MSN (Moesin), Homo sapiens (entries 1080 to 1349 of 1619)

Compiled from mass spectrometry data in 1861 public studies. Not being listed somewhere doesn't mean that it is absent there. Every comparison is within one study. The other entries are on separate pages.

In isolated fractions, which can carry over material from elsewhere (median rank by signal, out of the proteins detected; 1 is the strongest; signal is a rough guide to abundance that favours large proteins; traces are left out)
- virions (Human betaherpesvirus 5 with Homo sapiens); rank 86 of 2300 (2 studies, 59 to 110)
- MDA-MB-231 cells, extracellular vesicles; rank 63 of 1200 (9 studies, middle half 29 to 85)
- LoVo cells, extracellular vesicles; rank 81 of 2000 (1 study)
- H3255 cells, culture medium; rank 53 of 840 (1 study)
- H522 cells, culture medium; rank 66 of 1300 (1 study)
- T98G cells, culture medium; rank 41 of 450 (1 study)
- HEK293F cells, microsomes; rank 120 of 3500 (1 study)
- amniotic epithelial cells, culture medium; rank 58 of 890 (1 study)
- HCA2 fibroblasts, cytosol; rank 34 of 300 (1 study)
- BLaER1 cells, chromatin; rank 140 of 4800 (1 study)
- T cells, extracellular vesicles; rank 47 of 560 (1 study)
- MDA-MB-231 cells, nucleus; rank 140 of 4600 (1 study)
- fibroblasts, nucleus (Homo sapiens with Murine respirovirus); rank 170 of 6600 (1 study)
- brain microvascular endothelial cells, extracellular vesicles (Homo sapiens with Escherichia coli); rank 72 of 1200 (1 study)
- umbilical vein endothelial cells, mitochondria (Homo sapiens with Acinetobacter baumannii); rank 100 of 2600 (1 study)
- ARPE-19 cells, late endosomes; rank 100 of 2400 (1 study)
- H1299 cells, nuclear inclusions; rank 120 of 3300 (1 study)
- Expi293F cells, extracellular vesicles; rank 110 of 2900 (1 study)
- bone marrow mesenchymal stromal cells, culture medium; rank 72 of 1100 (2 studies, 62 to 82)
- fibroblasts, mitochondria; rank 100 of 2300 (1 study)
- fibroblasts, nucleus; rank 180 of 6600 (1 study)
- LN-18 cells, culture medium; rank 50 of 510 (1 study)
- AsPC-1 cells, culture medium; rank 81 of 1300 (1 study)
- endothelial cells, extracellular vesicles; rank 74 of 1100 (1 study)
- Caco-2 cells, culture medium; rank 100 of 2200 (1 study)
- amniotic mesenchymal stem cells, culture medium; rank 70 of 970 (1 study)
- U251 cells, culture medium; rank 32 of 200 (1 study)
- adipocytes, culture medium; rank 90 of 1600 (1 study)
- activated naive B cells, cytoplasm; rank 54 of 560 (1 study)
- MRC-5 cells, extracellular vesicles; rank 67 of 860 (2 studies, 31 to 100)
- monocyte-derived macrophages, cell surface; rank 69 of 890 (1 study)
- blood, depleted of abundant proteins; rank 62 of 710 (1 study)
- skin fibroblasts, extracellular vesicles; rank 53 of 520 (1 study)
- adipose-derived mesenchymal stromal cells, culture medium; rank 69 of 870 (4 studies, 38 to 94)
- plasma cells, cell surface; rank 140 of 3500 (1 study)
- endometrial stromal cells, culture medium; rank 59 of 620 (1 study)
- saliva, extracellular vesicles; rank 72 of 900 (2 studies, 71 to 72)
- HCT116 cells, membranes; rank 150 of 3800 (1 study)
- kidney tubulointerstitium, extracellular matrix-enriched fraction; rank 94 of 1500 (1 study)
- kidney organoids, extracellular matrix; rank 140 of 3500 (1 study)
- dermal fibroblasts, culture medium; rank 94 of 1500 (2 studies, 82 to 100)
- cardiac progenitor cells, extracellular vesicles; rank 76 of 960 (2 studies, 67 to 84)
- leukocyte- and platelet-rich fibrin, culture medium; rank 73 of 900 (1 study)
- brain, total lysate; rank 81 of 1100 (1 study)
- K562 cells, SMA-resistant membranes; rank 66 of 710 (1 study)
- BEAS-2B cells, cytoplasm; rank 150 of 3800 (1 study)
- HEK293T cells, extracellular vesicles; rank 120 of 2100 (3 studies, 97 to 120)
- myoblasts, membranes; rank 140 of 3000 (1 study)
- Jurkat cells, SMA-resistant membranes; rank 98 of 1500 (1 study)
- brain microvessels, microvessels; rank 100 of 1600 (1 study)
- mesenchymal stem cells, culture medium; rank 79 of 950 (1 study)
- HL-60 cells, nucleus; rank 100 of 1600 (2 studies, 51 to 150)
- cerebral cortex, synaptoneurosomes; rank 190 of 5400 (1 study)
- placenta, culture medium; rank 58 of 490 (1 study)
- pancreatic cancer cells, culture medium; rank 96 of 1300 (1 study)
- HCT116 cells, culture medium; rank 130 of 2400 (2 studies, 28 to 230)
- dermis, salt-extractable matrix; rank 68 of 640 (1 study)
- liver, microsomes; rank 170 of 3800 (1 study)
- liver, low-speed pellet; rank 170 of 3600 (1 study)
- glomerulus, extracellular matrix-enriched fraction; rank 92 of 1100 (1 study)
- induced pluripotent stem cells, culture medium; rank 110 of 1600 (1 study)
- bronchoalveolar lavage fluid, depleted of abundant proteins; rank 99 of 1200 (2 studies, 27 to 170)
- wound fluid, peptide fraction (<30 kDa filtrate); rank 83 of 840 (1 study)
- NB-EBC1 cells, plasma membrane; rank 200 of 5000 (1 study)
- MM.1S cells, cell surface; rank 160 of 2900 (1 study)
- KE-37 cells, centrosomes; rank 160 of 3000 (1 study)
- mesenchymal stromal cells, extracellular vesicles; rank 140 of 2200 (1 study)
- HaCaT cells, culture medium; rank 100 of 1100 (3 studies, 50 to 120)
- pancreatic cancer cell lines, cell surface; rank 180 of 3600 (1 study)
- IMR-90 cells, lysosomes; rank 110 of 1300 (1 study)
- THP-1 macrophages, lipid droplets; rank 120 of 1600 (1 study)
- trophectoderm stem cells, cell surface; rank 98 of 1000 (1 study)
- osteochondral explant culture medium, culture medium; rank 66 of 450 (1 study)
- A549 cells, late endosomes (Homo sapiens with Influenza A virus); rank 270 of 7200 (1 study)
- U2OS cells, mitochondria; rank 140 of 2100 (1 study)
- K562 cells, mitochondria; rank 180 of 3100 (1 study)
- MRC-5 cells, membranes; rank 140 of 1800 (2 studies, 62 to 210)
- bone marrow, extracellular vesicles; rank 100 of 950 (1 study)
- fetal cortex cerebroids, cellular CHAPS-soluble fraction; rank 170 of 2700 (1 study)
- umbilical vein endothelial cells, mitochondria; rank 180 of 2900 (1 study)
- mesenchymal progenitors, culture medium; rank 45 of 190 (1 study)
- aorta, whole extract; rank 120 of 1200 (1 study)
- AC16 cells, extracellular vesicles; rank 150 of 2000 (1 study)
- MDA-MB-231 cells, membranes; rank 220 of 4300 (1 study)
- lung, extracellular vesicles; rank 140 of 1800 (1 study)
- lung, extracellular matrix; rank 60 of 320 (1 study)
- HepaRG cells, culture medium; rank 86 of 640 (1 study)
- SK-OV-3 cells, extracellular vesicles; rank 120 of 1200 (1 study)
- MT-2 cells, culture medium (Homo sapiens with human T-lymphotropic virus 1); rank 100 of 830 (1 study)
- HEK293 cells, culture medium; rank 160 of 1900 (2 studies, 150 to 170)
- aortic valve, core matrisome extract; rank 100 of 740 (1 study)
- aorta, anion exchange late peak; rank 130 of 1200 (1 study)
- AMO-1 cells, cell surface; rank 200 of 2600 (3 studies, 46 to 740)
- SU-DHL-5 cells, chromatin; rank 220 of 3400 (1 study)
- rhabdomyosarcoma cells, membranes; rank 260 of 4500 (1 study)
- podocytes, integrin adhesion complexes; rank 66 of 280 (1 study)
- NALM-6 cells, SMA-resistant membranes; rank 96 of 580 (1 study)
- medulloblastoma cell lines, extracellular vesicles; rank 54 of 180 (1 study)
- retinal pigment epithelium, mitochondria-enriched fraction; rank 260 of 4100 (1 study)
- adipose-derived stem cells, culture medium; rank 110 of 700 (1 study)
- HEK293 cells, nucleoplasm; rank 250 of 3700 (2 studies, 240 to 260)
- cerebral cortex, microvessels; rank 320 of 6100 (1 study)
- K562 cells, mitochondria soluble fraction; rank 200 of 2200 (1 study)
- U2OS cells, microtubule-enriched residue; rank 220 of 2800 (1 study)
- kidney machine perfusate, depleted of abundant proteins; rank 100 of 600 (1 study)
- HAP1 cells, nucleus; rank 210 of 2400 (1 study)
- Man-13 embryonic stem cells, culture medium; rank 210 of 2300 (1 study)
- atherosclerotic plaque, culture medium; rank 94 of 470 (1 study)
- MDA-MB-231 cells, cell surface; rank 92 of 450 (1 study)
- REH cells, nucleus; rank 160 of 1400 (1 study)
- LN-308 cells, culture medium; rank 140 of 1100 (1 study)
- HCT116 cells, nucleus; rank 280 of 4100 (2 studies, 180 to 380)
- Brodmann area 39 cortex, sarkosyl-insoluble fraction; rank 160 of 1200 (1 study)
- kidney organoids, cell surface; rank 84 of 350 (1 study)
- HEK293F cells, nucleus; rank 320 of 5100 (1 study)
- musculoskeletal amyloidoma, Congo red-positive regions; rank 73 of 260 (1 study)
- dermal fibroblasts, microfibrils; rank 76 of 270 (1 study)
- placenta, extracellular matrix; rank 160 of 1100 (1 study)
- A431 cells, culture medium; rank 160 of 1100 (1 study)
- fibroblasts, virions (human cytomegalovirus with Homo sapiens); rank 96 of 400 (1 study)
- red blood cells, membrane vesicles; rank 98 of 410 (1 study)
- pancreatic cancer stem cells, culture medium; rank 180 of 1400 (1 study)
- adipocytes, mitochondria; rank 220 of 2000 (1 study)
- hippocampus, lysis buffer extract; rank 330 of 4300 (1 study)
- red blood cells, membranes; rank 110 of 440 (1 study)
- RPE1 cells, DNA-protein cross-links; rank 240 of 2200 (1 study)
- HEK293 cells, mitochondria; rank 280 of 3100 (6 studies, 160 to 690)
- trophectoderm stem cells, nanovesicles; rank 230 of 2100 (1 study)
- HEK293 cells, soluble fraction; rank 340 of 4300 (1 study)
- blood plasma, extracellular vesicles; rank 160 of 930 (9 studies, middle half 120 to 280)
- prefrontal cortex, large extracellular vesicles; rank 170 of 1100 (1 study)
- vascular smooth muscle cells, extracellular matrix; rank 110 of 480 (1 study)
- UM-UC-3 cells, extracellular matrix; rank 130 of 650 (1 study)
- retina, lysis buffer extract; rank 350 of 4400 (1 study)
- T24 cells, extracellular matrix; rank 160 of 880 (1 study)
- omentum, extracellular matrix; rank 140 of 730 (1 study)
- ascites, extracellular vesicles; rank 210 of 1600 (2 studies, 73 to 350)
- HEK293 cells, nucleus; rank 190 of 1200 (1 study)
- Ewing sarcoma xenograft tumors, plasma membrane (Homo sapiens with Mus musculus); rank 240 of 1800 (1 study)
- aorta, anion exchange early peak; rank 190 of 1200 (1 study)
- breast fibroblasts, extracellular vesicles; rank 250 of 1900 (1 study)
- spinal cord, insoluble fraction; rank 150 of 690 (1 study)
- blood plasma, depleted of abundant proteins; rank 220 of 1400 (9 studies, middle half 170 to 250)
- HEK293F cells, cytosol; rank 320 of 2900 (1 study)
- skin, amyloid fibril extract; rank 260 of 1900 (1 study)
- lung, insoluble fraction; rank 220 of 1400 (1 study)
- pancreatic stellate cells, cell surface; rank 250 of 1800 (1 study)
- articular cartilage explants, culture medium; rank 130 of 460 (1 study)
- A549 cells, nucleus; rank 240 of 1500 (1 study)
- retina, RIPA buffer extract; rank 410 of 4600 (1 study)
- stomach, ultrafiltrate below 10 kDa; rank 260 of 1700 (1 study)
- HPDE6-C7 cells, cell-derived extracellular matrix; rank 150 of 570 (1 study)
- hippocampus, RIPA buffer extract; rank 420 of 4200 (1 study)
- U2OS cells, nucleus; rank 310 of 2300 (2 studies, 290 to 340)
- amniotic fluid, extracellular vesicles; rank 380 of 3400 (3 studies, 170 to 940)
- HEK293T cells, lysosomes; rank 350 of 2700 (1 study)
- SK-N-AS cells, plasma membrane; rank 450 of 4400 (1 study)
- breast adipose tissue, extracellular vesicles; rank 330 of 2300 (1 study)
- lung fibroblasts, extracellular matrix; rank 210 of 850 (1 study)
- U2OS cells, mitochondria-enriched membranes; rank 440 of 3900 (1 study)
- liver, S9 fraction; rank 210 of 850 (1 study)
- MCF7 cells, extracellular vesicles; rank 220 of 940 (1 study)
- LNCaP cells, extracellular vesicles; rank 450 of 3800 (1 study)
- NCI-H358 cells in decellularized lung scaffold, extracellular matrix extract (Homo sapiens with Rattus norvegicus); rank 400 of 3000 (1 study)
- TOM-1 cells, cell surface; rank 360 of 2300 (1 study)
- AGS cells, extracellular vesicles; rank 280 of 1400 (1 study)
- AGS cells, extracellular vesicles (Homo sapiens with Helicobacter pylori); rank 300 of 1600 (1 study)
- engineered vascular tissue, ECM-enriched extract (guanidine); rank 670 of 7800 (1 study)
- MIA PaCa-2 cells, membranes; rank 360 of 2300 (1 study)
- THP-1 cells, culture medium; rank 340 of 2000 (1 study)
- NGP cells, plasma membrane; rank 580 of 5500 (1 study)
- HCT116 cells, cytoplasm; rank 430 of 3000 (2 studies, 420 to 450)
- liver, RIPA-soluble fraction; rank 380 of 2200 (1 study)
- brain, extracellular vesicles; rank 400 of 2400 (2 studies, 300 to 500)
- brain, sarkosyl-insoluble fraction; rank 410 of 2500 (1 study)
- cerebral cortex, sarkosyl-insoluble fraction; rank 360 of 1800 (1 study)
- substantia nigra, neuromelanin granules; rank 360 of 1800 (1 study)
- iPSC-derived cardiomyocytes, culture medium; rank 330 of 1500 (1 study)
- iPSC-derived cardiac fibroblast matrix, decellularized extracellular matrix; rank 650 of 5700 (1 study)
- substantia nigra pars compacta, neuromelanin granules; rank 300 of 1200 (1 study)
- IMR-5 cells, plasma membrane; rank 640 of 4500 (1 study)
- SUP-B15 cells, cell surface; rank 470 of 2300 (1 study)
- RPE-1 cells, cell-derived extracellular matrix; rank 340 of 1200 (1 study)
- C-33 A cells, cytoplasm; rank 470 of 2300 (1 study)
- HL-60 cells, SMA-resistant membranes; rank 360 of 1400 (1 study)
- pancreatic cancer cell lines, nucleus; rank 520 of 2800 (1 study)
- MHCC97L cells, extracellular vesicles; rank 380 of 1500 (1 study)
- cerebrospinal fluid, bead-enriched fraction; rank 380 of 1500 (1 study)
- KBM-7 cells, chromatin; rank 570 of 3200 (1 study)
- NCI-H358 tumoroids, extracellular matrix extract; rank 500 of 2500 (1 study)
- REH cells, cell surface; rank 480 of 2300 (1 study)
- frontal cortex, aggregate-depleted supernatant; rank 410 of 1500 (1 study)
- frontal cortex, sarkosyl-insoluble fraction; rank 390 of 1400 (2 studies, 170 to 610)
- iPSC-derived motor neurons, synaptosomes; rank 610 of 3300 (1 study)
- Jurkat cells, nucleus; rank 470 of 1900 (1 study)
- HEK293T cells, mitochondria; rank 580 of 2800 (2 studies, 490 to 660)
- N/TERT keratinocytes, cell surface; rank 600 of 2800 (1 study)
- SK-N-BE(2)-C cells, plasma membrane; rank 810 of 4900 (1 study)
- RPE1 cells, chromatin; rank 800 of 4600 (1 study)
- SEM cells, cell surface; rank 580 of 2400 (1 study)
- HEK293T cells, FUS droplets; rank 600 of 2400 (1 study)
- IMR-90 cells, insoluble fraction; rank 1100 of 7300 (1 study)
- LS1034 cells, culture medium; rank 1000 of 5700 (1 study)
- fetal cortex cerebroids, insoluble extracellular matrix fraction; rank 680 of 2500 (1 study)
- RPMI 8226 cells, cell surface; rank 840 of 3400 (1 study)
- naive pluripotent stem cells, chromatin; rank 1100 of 5600 (1 study)
- RS4;11 cells, cell surface; rank 720 of 2400 (1 study)
- HAP1 cells, mitochondria; rank 800 of 2700 (1 study)
- induced pluripotent stem cells, mitochondria-enriched membranes; rank 880 of 3300 (1 study)
- iPSC-derived cortical neurons, insoluble fraction; rank 930 of 3200 (1 study)
- brain white matter, myelin; rank 1100 of 4600 (1 study)
- neuroblastoma xenograft, plasma membrane; rank 1100 of 4300 (1 study)
- angular gyrus, sarkosyl-insoluble fraction; rank 1900 of 7500 (1 study)

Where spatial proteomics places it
- cytoplasm; MRC-5 cells, fibroblasts, HCT116 cells

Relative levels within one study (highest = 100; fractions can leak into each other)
- thyroid cancer cells 100, kidney cancer cell lines 72, skin cancer cell lines 44, haematopoietic and lymphoid cancer cell lines 42, down to large intestine cancer cell lines 8
- ABC-1 cells 100, RERF-LC-KJ cells 2
- HBMEC/ciB cells plasma membrane 100, HBMEC/ciB cells crude membranes 71, hCMEC/D3 cells plasma membrane 50, hCMEC/D3 cells crude membranes 33
- HCC1569 cells 100, HCC1187 cells 69, BT-549 cells 67, HCC70 cells 63, down to LCC2 cells 19
- HCC1143 cells 100, HCC38 cells 57, SUM149PT cells 45, MDA-MB-157 cells 36, down to T47D cells 15
- MDA-MB-231 cells 100, BT-549 cells 60, HCC1937 cells 42, MDA-MB-468 cells 40, down to SUM185PE cells 21
- neural progenitor cells 100, induced pluripotent stem cells 47, cortical neurons 21
- Kupffer cells 100, hepatic stellate cells 74, liver sinusoidal endothelial cells 70, hepatocytes 16
- foreskin fibroblasts 100, embryoid bodies 37, induced pluripotent stem cells 35
- HT-29 cells 100, induced pluripotent stem cells 66, RKO cells 12
- foreskin fibroblasts 100, embryonic stem cells 45, embryoid bodies 44
- ECRF24 cells 100, A-498 cells 64, Caki-1 cells 54, Caki-2 cells 52, down to ACHN cells 37
- TOM-1 cells cell surface 100, SUP-B15 cells cell surface 65, REH cells cell surface 63, SEM cells cell surface 48, down to EBV B lymphoblastoid cells cell surface 22
- U-937 cells 100, OCI-AML3 cells 100, SET-2 cells 99, MOLM-13 cells 95, down to ML-2 cells 35
- SH-4 cells 100, RPMI-7951 cells 82, SK-MEL-1 cells 77, G-361 cells 63, down to A375 cells 35
- TALL-104 cells 100, COG-LL-332h cells 64, CCRF-HSB-2 cells 64, Kasumi-10 cells 60, down to KARPAS-45 cells 25
- MDA-MB-231 cells extracellular vesicles 100, ZR-75 cells extracellular vesicles 10, MCF7 cells extracellular vesicles 8, MDA-MB-453 cells extracellular vesicles 4
- TT cells 100, KYSE-270 cells 94, SU.86.86 cells 69, COR-L24 cells 39
- Hs 766T cells 100, MIA PaCa-2 cells 39, AsPC-1 cells 32, PL45 cells 26
- foreskin fibroblasts 100, 2102Ep cells 53, embryonic stem cells 25
- lateral ganglionic eminence 100, dorsal subventricular zone 74, cerebellar white matter 65, medial ganglionic eminence 63, down to cerebral cortex 20
- HFE cells 100, NUGC cells 21, MKN cells 3
- HUVEC 100, iPSC-derived endothelial cells 45, induced pluripotent stem cells 8
- fractions of trophectoderm stem cells: extracellular vesicles 100, whole 20, nanovesicles 6
- Jurkat cells 100, SK-N-AS cells 48, CAL-33 cells 47, HEK293T cells 13
- RPE1 cells 100, U2OS cells 59, HCT116 cells 24, HEK293T cells 16
- SNU-387 cells 100, PH5CH hepatocytes 26, HuH-6 cells 20, HuH-1 cells 19, down to HepG2 cells 1
- NCI-H1975 cells 100, LPS141 cells 88, BLM cells 78, K562 cells 77, down to Jurkat cells 6
- U266 cells extracellular vesicles 100, MM.1S cells extracellular vesicles 35, H929 cells extracellular vesicles 27
- SW1990 cells 100, AsPC-1 cells 79, HPAC cells 75, Panc 10.05 cells 70, down to MIA PaCa-2 cells 44
- GAMG cells 100, Jurkat cells 85, A549 cells 66, K562 cells 57, down to RKO cells 3
- SNU-387 cells 100, PH5CH-LTm cells 31, PH5CM-LTb1 cells 27, PH5CH cells 26, down to HepG2 cells 1
- fractions of blood plasma: extracellular vesicles 100, depleted of abundant proteins 13
- GIN31 cells 100, GIN28 cells 54, GIN8 cells 49, astrocytes 48
- pancreatic stellate cells 100, PANC-1 and stellate cell co-culture 51, PANC-1 cells 44
- KURAMOCHI cells 100, SK-OV-3 cells 85, ES-2 cells 70, JHOC-5 cells 58, down to A2780 cells 12
- red blood cells 100, reticulocytes 47, bone marrow reticulocytes 29
- gastric tumor tissue immune cells 100, gastric tumor stroma 69, gastric tumor tissue 31
- NOMO-1 cells 100, MOLM-16 cells 60, K562 cells 40
- fractions of HEK293T cells: whole 100, microsomes 70, REEP5-positive ER membrane vesicles 34
- fractions of aorta: whole extract 100, anion exchange late peak 59, anion exchange early peak 49
- fractions of aorta: heparin cation exchange peak 100, whole extract 7, anion exchange late peak 5
- fractions of MDA-MB-231 cells: motile vesicles 100, large extracellular vesicles 64, blebbisomes 50, small extracellular vesicles 38

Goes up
- term vs second trimester gestation — extracellular vesicles isolated from human amniotic fluid — 11x (n=6)
- 24 h after induction vs uninduced, both DMSO vehicle — chromatin fraction of human BLaER1 cells — 1.8x (n=3)
- activated platelet-rich plasma vs platelet-poor plasma — blood plasma fractions of elderly patients after depletion of abundant proteins — 3.5x (n=32)
- end of surgery vs before surgery — serum of patients undergoing elective major surgery — 1.9x (n=20)
- first postoperative day vs before surgery — serum of patients undergoing elective major surgery — 1.6x (n=20)
- c9+FTLD-TDP vs healthy control — brain tissue from human donors — 1.5x (n=10)
- BT-549 triple-negative breast cancer cells vs non-tumorigenic MCF-10A cells — human BT-549 breast cancer cells vs human MCF-10A breast epithelial cells — 1.6x (n=9)
- RS-35d (20 µM, 24 h) vs DMSO vehicle — human BxPC-3 pancreatic ductal adenocarcinoma cells — 1.6x (n=3)
- SARS-CoV-2 infection (24 h) vs mock — human Calu-3 cells — 2.5x (n=3)
- hESC-macrophage engraftment vs no macrophages, day 3 — engineered cardiac microtissues from human embryonic stem cell-derived cardiomyocytes and fibroblasts — 1.8x (n=7)
- hESC-macrophage engraftment vs no macrophages, day 14 — engineered cardiac microtissues from human embryonic stem cell-derived cardiomyocytes and fibroblasts — 1.5x (n=9)
- day 70 vs day 0 of differentiation — human cerebral organoids derived from stem cells — 1.5x (n=4)
- day 120 vs day 0 of differentiation — human cerebral organoids derived from stem cells — 1.7x (n=4)